# Sus scrofa CHI3L1 (Chitinase-3-like protein 1) [Q29411]

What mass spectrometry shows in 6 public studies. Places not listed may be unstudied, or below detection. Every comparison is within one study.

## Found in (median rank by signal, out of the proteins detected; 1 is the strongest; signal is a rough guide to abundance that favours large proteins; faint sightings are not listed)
articular cartilage — no. 75 of 520 (1 study)
lung lower lobe — no. 760 of 3200 (1 study)
lung — no. 1100 of 4600 (1 study)
lung — no. 1100 of 4200 (2 studies, 1000 to 1200)
lung upper lobe — no. 1200 of 2900 (1 study)
airway leukocytes — no. 1300 of 2400 (1 study)
endometrium — no. 2500 of 5100 (1 study)